CE 16:1

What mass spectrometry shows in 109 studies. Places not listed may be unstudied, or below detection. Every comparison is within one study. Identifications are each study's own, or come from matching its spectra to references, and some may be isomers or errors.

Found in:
* blood plasma (Homo sapiens): 25 studies
* liver (Mus musculus): 11 studies
* blood plasma (Mus musculus): 10 studies
* feces (Homo sapiens): 5 studies
* blood serum (Homo sapiens): 4 studies
* kidney (Mus musculus): 3 studies
* sciatic nerve (Mus musculus): 3 studies
* blood plasma (Rattus norvegicus): 3 studies
* breast cancer cell lines (Homo sapiens): 2 studies
* kidney cancer cell lines (Homo sapiens): 2 studies
* liver cancer cell lines (Homo sapiens): 2 studies
* prostate cancer cell lines (Homo sapiens): 2 studies
* stomach cancer cell lines (Homo sapiens): 2 studies
* thyroid cancer cells (Homo sapiens): 2 studies
* urinary tract cancer cells (Homo sapiens): 2 studies
* HEK293 cells (Homo sapiens): 2 studies
* heart (Mus musculus): 2 studies
* brain (Mus musculus): 2 studies
* ear skin (Mus musculus): 2 studies
* blood serum (Mus musculus): 2 studies
* feces (microbial community with Homo sapiens): 2 studies
* eggs (Aedes albopictus): 1 study
* blood plasma (Bos taurus): 1 study
* follicular fluid (Bos taurus): 1 study
* blood serum (Bos taurus): 1 study
* duodenum (Canis lupus familiaris): 1 study
* ileum (Canis lupus familiaris): 1 study
* blood plasma (Canis lupus familiaris): 1 study
* 17CM98 cells (Canis lupus familiaris): 1 study
* Abram cells (Canis lupus familiaris): 1 study
* Bliley cells (Canis lupus familiaris): 1 study
* C2 cells (Canis lupus familiaris): 1 study
* CML6M cells (Canis lupus familiaris): 1 study
* CMT12 cells (Canis lupus familiaris): 1 study
* CMT27 cells (Canis lupus familiaris): 1 study
* CTAC cells (Canis lupus familiaris): 1 study
* D17 cells (Canis lupus familiaris): 1 study
* DH82 cells (Canis lupus familiaris): 1 study
* Gracie cells (Canis lupus familiaris): 1 study
* HMPOS cells (Canis lupus familiaris): 1 study
* Kinsey cells (Canis lupus familiaris): 1 study
* OS24 cells (Canis lupus familiaris): 1 study
* OSA8 cells (Canis lupus familiaris): 1 study
* SB cells (Canis lupus familiaris): 1 study
* Tyler1 cells (Canis lupus familiaris): 1 study
* autonomic ganglia cancer cell lines (Homo sapiens): 1 study
* biliary tract cancer cell lines (Homo sapiens): 1 study
* bone cancer cell lines (Homo sapiens): 1 study
* central nervous system cancer cell lines (Homo sapiens): 1 study
* endometrium cancer cell lines (Homo sapiens): 1 study
* haematopoietic and lymphoid cancer cell lines (Homo sapiens): 1 study
* large intestine cancer cell lines (Homo sapiens): 1 study
* lung cancer cell lines (Homo sapiens): 1 study
* esophagus cancer cell lines (Homo sapiens): 1 study
* ovary cancer cell lines (Homo sapiens): 1 study
* pancreas cancer cell lines (Homo sapiens): 1 study
* pleura cancer cell lines (Homo sapiens): 1 study
* salivary gland cancer cell lines (Homo sapiens): 1 study
* skin cancer cell lines (Homo sapiens): 1 study
* soft tissue cancer cell lines (Homo sapiens): 1 study
* upper aerodigestive tract cancer cell lines (Homo sapiens): 1 study
* MDA-MB-468 cells (Homo sapiens): 1 study
* Huh7 cells (Homo sapiens): 1 study
* Huh-7 Lok cells (Homo sapiens): 1 study
* pancreatic cyst fluid (Homo sapiens): 1 study
* AML cell lines (Homo sapiens): 1 study
* B-cell ALL cell lines (Homo sapiens): 1 study
* B-cell lymphoma cell lines (Homo sapiens): 1 study
* CML cell lines (Homo sapiens): 1 study
* Ewing sarcoma cell lines (Homo sapiens): 1 study
* T-cell ALL cell lines (Homo sapiens): 1 study
* T-cell lymphoma cell lines (Homo sapiens): 1 study
* bile duct cancer cell lines (Homo sapiens): 1 study
* chondrosarcoma cell lines (Homo sapiens): 1 study
* colorectal cancer cell lines (Homo sapiens): 1 study
* endometrial cancer cell lines (Homo sapiens): 1 study
* esophageal cancer cell lines (Homo sapiens): 1 study
* giant cell tumor cells (Homo sapiens): 1 study
* glioma cells (Homo sapiens): 1 study
* other leukemia cell lines (Homo sapiens): 1 study
* NSCLC cell lines (Homo sapiens): 1 study
* small cell lung cancer cells (Homo sapiens): 1 study
* Burkitt lymphoma cell lines (Homo sapiens): 1 study
* diffuse large B-cell lymphoma cell lines (Homo sapiens): 1 study
* Hodgkin lymphoma cell lines (Homo sapiens): 1 study
* medulloblastoma cell lines (Homo sapiens): 1 study
* melanoma cell lines (Homo sapiens): 1 study
* mesothelioma cell lines (Homo sapiens): 1 study
* multiple myeloma cells (Homo sapiens): 1 study
* neuroblastoma cell lines (Homo sapiens): 1 study
* osteosarcoma cell lines (Homo sapiens): 1 study
* ovarian cancer cell lines (Homo sapiens): 1 study
* pancreatic cancer cell lines (Homo sapiens): 1 study
* soft tissue sarcoma cells (Homo sapiens): 1 study
* upper aerodigestive cancer cells (Homo sapiens): 1 study
* K562 cells (Homo sapiens): 1 study
* tongue (Homo sapiens): 1 study
* liver (Homo sapiens): 1 study
* prostate (Homo sapiens): 1 study
* bone (Homo sapiens): 1 study
* adipose stem cells (Homo sapiens): 1 study
* HEK293T cells (Homo sapiens): 1 study
* superior frontal grey matter (Homo sapiens): 1 study
* superior frontal white matter (Homo sapiens): 1 study
* superior parietal grey matter (Homo sapiens): 1 study
* superior parietal white matter (Homo sapiens): 1 study
* thyroid (Homo sapiens): 1 study
* A375 cells (Homo sapiens): 1 study
* umbilical cord blood plasma (Homo sapiens): 1 study
* aortic valve (Homo sapiens): 1 study
* MCF-7 cells (Homo sapiens): 1 study
* T-47D cells (Homo sapiens): 1 study
* A549 cells (Homo sapiens): 1 study
* MIA PaCa-2 cells (Homo sapiens): 1 study
* iPSC-derived microglia (Homo sapiens): 1 study
* frontal cortex (Homo sapiens): 1 study
* HT-1080 cells (Homo sapiens): 1 study
* microglia (Homo sapiens): 1 study
* C2C12 cells (Mus musculus): 1 study
* adrenal gland (Mus musculus): 1 study
* feces (Mus musculus): 1 study
* small intestine (Mus musculus): 1 study
* testis (Mus musculus): 1 study
* retina (Mus musculus): 1 study
* dorsal root ganglion (Mus musculus): 1 study
* cecum (Mus musculus): 1 study
* cecum (Mus musculus with Bacteroides thetaiotaomicron): 1 study
* bone marrow-derived macrophages (Mus musculus): 1 study
* olfactory bulb (Mus musculus): 1 study
* liver tumor (Mus musculus): 1 study
* entorhinal cortex (Mus musculus): 1 study
* primary visual cortex (Mus musculus): 1 study
* lung airways (Mus musculus): 1 study
* blood serum (Mus musculus with Toxoplasma gondii): 1 study
* heart ventricle (Mus musculus): 1 study
* mPDAC1 cells (Mus musculus): 1 study
* pancreatic cancer cells (Mus musculus): 1 study
* cerebral cortex (Mus musculus): 1 study
* CD4+ T cells (Mus musculus): 1 study
* portal vein plasma (Mus musculus): 1 study
* cecal contents (Mus musculus): 1 study
* cortex (Mus musculus): 1 study
* white adipose tissue (Myotis lucifugus): 1 study
* supraspinatus muscle (Rattus norvegicus): 1 study
* distal colon (Rattus norvegicus): 1 study
* blood serum (Rattus norvegicus): 1 study

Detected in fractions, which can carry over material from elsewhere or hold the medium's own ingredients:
* frontal cortex, extracellular vesicles (Homo sapiens): 2 studies
* blood plasma, HDL (Homo sapiens): 1 study
* blood plasma, lipoprotein fractions (Mus musculus): 1 study
* kidney cortex, mitochondria (Rattus norvegicus): 1 study
* cultured cells, culture medium (Veillonella parvula): 1 study

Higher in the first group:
* tricuspid aortic valve tissue from female patients with fibro-calcific aortic valve disease; fibrotic vs mildly diseased section: 5.9x (n=6)
* tricuspid aortic valve tissue from female patients with fibro-calcific aortic valve disease; calcific vs mildly diseased section: 5x (n=6)
* tricuspid aortic valve tissue from male patients with fibro-calcific aortic valve disease; calcific vs mildly diseased section: 3.2x (n=8)
* bicuspid aortic valve tissue from female patients with fibro-calcific aortic valve disease; calcific vs mildly diseased section: 9.3x (n=4)
* bicuspid aortic valve tissue from male patients with fibro-calcific aortic valve disease; calcific vs mildly diseased section: 4.9x (n=4)
* blood plasma of male C57BL/6 mice; diet reversal to 10% fat vs continued high-fat diet, at 24 weeks: 2.5x (n=8)
* blood plasma of male C57BL/6 mice; diet reversal to 10% fat vs continued high-fat diet, both with streptozotocin, at 24 weeks: 2.6x (n=9)
* blood plasma of adult male FVB/N mice; swim training (4 weeks) vs non-swimming: 2.5x (n=6)
* bone marrow-derived macrophages from male C57BL/6J mice; acetylated LDL preload vs untreated: 160x (n=4)
* bone marrow-derived macrophages from male C57BL/6J mice; TLR3 ligand (48 h) vs untreated: 11x (n=4)
* bone marrow-derived macrophages from male C57BL/6J mice; TLR4 ligand (48 h) vs untreated: 12x (n=4)
* bone marrow-derived macrophages from male C57BL/6J mice; TLR7 ligand (48 h) vs untreated: 1.8x (n=4); this study has 2 more such comparisons
* bone marrow-derived macrophages differentiated in culture from C57BL/6J mice; TLR3 ligand (24 h) vs untreated: 5.8x (n=4)
* bone marrow-derived macrophages differentiated in culture from C57BL/6J mice; TLR4 ligand (24 h) vs untreated: 3.2x (n=4)
* bone marrow-derived macrophages differentiated in culture from C57BL/6J mice; TLR7 ligand (24 h) vs untreated: 2.3x (n=4)
* bone marrow-derived macrophages differentiated in culture from C57BL/6J mice; TLR9 ligand (24 h) vs untreated: 1.8x (n=4); this study has 5 more such comparisons
* bone marrow-derived macrophages from C57BL/6J mice; TLR3 ligand (48 h) vs untreated, wild type: 7.1x (n=3)
* bone marrow-derived macrophages from C57BL/6J mice; TLR4 ligand (48 h) vs untreated, wild type: 4.1x (n=4)
* bone marrow-derived macrophages from C57BL/6J mice; TLR3 ligand (48 h) vs untreated, TRIF knockout: 2.2x (n=4)
* bone marrow-derived macrophages from C57BL/6J mice; TLR2 ligand (48 h) vs untreated: 1.6x (n=4)
* bone marrow-derived macrophages from C57BL/6J mice; TLR3 ligand (48 h) vs untreated: 20x (n=4)
* bone marrow-derived macrophages from C57BL/6J mice; TLR4 ligand (48 h) vs untreated: 5.2x (n=4)
* bone marrow-derived macrophages from C57BL/6J mice; TLR7 ligand (48 h) vs untreated: 5.8x (n=4); this study has 2 more such comparisons
* bone marrow-derived macrophages from C57BL/6J mice, wild-type; interferon-gamma vs untreated: 2.2x (n=4)
* bone marrow-derived macrophages from C57BL/6J mice, wild-type; TLR3 ligand vs untreated: 6.4x (n=4)
* bone marrow-derived macrophages from C57BL/6J mice, wild-type; TLR4 ligand vs untreated: 3.2x (n=4)
* bone marrow-derived macrophages from C57BL/6J mice, wild-type; TLR4 ligand plus interferon-gamma vs untreated: 7.8x (n=4)
* bone marrow-derived macrophages from C57BL/6J mice, IFNAR knockout; TLR4 ligand plus interferon-gamma vs untreated, in IFNAR knockout cells: 4.5x (n=4)
* liver of adult male C57BL/6N mice; high fat diet vs control diet, both PBS injected: 3.1x (n=4)
* FACS-sorted microglia from brains of mice; APP knock-in vs no APP knock-in, wild-type Gpr34, 16 months old: 2.2x (n=6)
* thioglycollate-elicited peritoneal macrophages of male mice; high cholesterol/high fat diet vs normal diet, both wild type: 27x (n=9)
* thioglycollate-elicited peritoneal macrophages of male mice; high cholesterol/high fat diet vs normal diet, both Ldlr knockout: 7.7x (n=9)
* thioglycollate-elicited peritoneal macrophages of male mice; Ldlr knockout vs wild type, both on normal diet: 5.2x (n=9)
* thioglycollate-elicited peritoneal macrophages of male mice; Ldlr knockout vs wild type, both on high cholesterol/high fat diet: 1.7x (n=9)
* postmortem superior frontal white matter of human brain; FTD with GRN mutation vs controls: 4.9x (n=6)
* human T-47D breast cancer cells; palbociclib (200 nM, 7 days) vs DMSO: 1.9x (n=4)
* human T-47D breast cancer cells; giredestrant plus palbociclib (7 days) vs DMSO: 1.8x (n=4)

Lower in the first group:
* blood plasma of mice; db/db diabetic vs db/m control: 3.8x (n=5)
* blood plasma of male C57BL/6 mice; high-fat diet vs control diet, at 16 weeks: 3.5x (n=10)
* blood plasma of male C57BL/6 mice; high-fat diet vs control diet, at 24 weeks: 2.7x (n=8)
* plasma of C57BL/6J mice from Jackson Laboratory; high-fat diet with placebo vs chow diet: 1.8x (n=3)
* plasma of 129S1/SvImJ mice from Jackson Laboratory; high-fat diet with placebo vs chow diet: 1.9x (n=4)
* plasma of 129S6/SvEvTac mice from Taconic Farms; high-fat diet with placebo vs chow diet: 1.8x (n=4)
* plasma of mice bearing A375 human melanoma xenografts; long-chain triglyceride ketogenic diet vs control diet: 3x (n=11)
* plasma of mice bearing A375 human melanoma xenografts; LCT-MCT ketogenic diet vs control diet: 2.7x (n=10)
* plasma of mice bearing WM3000 human melanoma xenografts; long-chain triglyceride ketogenic diet vs control diet: 1.9x (n=12)
* plasma of mice bearing WM3000 human melanoma xenografts; LCT-MCT ketogenic diet vs control diet: 1.9x (n=12); this study has 2 more such comparisons
* blood plasma of rats fed a low-fat control diet; after meal vs before meal, control low-fat diet: 1.7x (n=10)
* blood plasma of rats fed a high-fat diet; after meal vs before meal, high-fat diet: 1.6x (n=10)
* blood plasma of rats fed a high-fat diet vs blood plasma of rats fed a low-fat control diet; high-fat diet vs low-fat control diet, before meal: 12x (n=10)
* blood plasma of rats fed a high-fat diet vs blood plasma of rats fed a low-fat control diet; high-fat diet vs low-fat control diet, after meal: 11x (n=10)
* blood plasma of adult male FVB/NJ mice; streptozotocin-induced diabetes (16 weeks) vs non-diabetic vehicle: 8.3x (n=6)
* bone marrow-derived macrophages from C57BL/6J mice, IFNAR knockout; TLR4 ligand vs untreated, in IFNAR knockout cells: 1.6x (n=4)
* ear skin of mice at 8 weeks of age; Spade vs wild type at 8 weeks: 11x (n=4)
* ear skin of mice at 10 weeks of age; Spade vs wild type at 10 weeks: quantified only in WT 10w (n=3)
* feces of infants and young children; age 24 months vs birth: 4.5x (n=40)
* human K562 cells; 1000 nM methotrexate (24 h) vs vehicle: 2.4x (n=10)
* KrasG12D; Trp53-null mouse pancreatic ductal adenocarcinoma cells (mPDAC1) cultured in RPMI-1640; lipid-depleted vs lipid-replete serum, in RPMI: 42x (n=3)
* KrasG12D; Trp53-null mouse pancreatic ductal adenocarcinoma cells (mPDAC1) cultured in TIFM; lipid-depleted vs lipid-replete serum, in TIFM: 1.7x (n=3)
* KrasG12D; Trp53-null mouse pancreatic ductal adenocarcinoma cells (mPDAC1) cultured in TIFM supplemented with 1.149 mM arginine; lipid-depleted vs lipid-replete serum, in TIFM + arginine: 1.6x (n=3)
* human T-47D breast cancer cells; giredestrant (1 nM, 7 days) vs DMSO: 2x (n=4)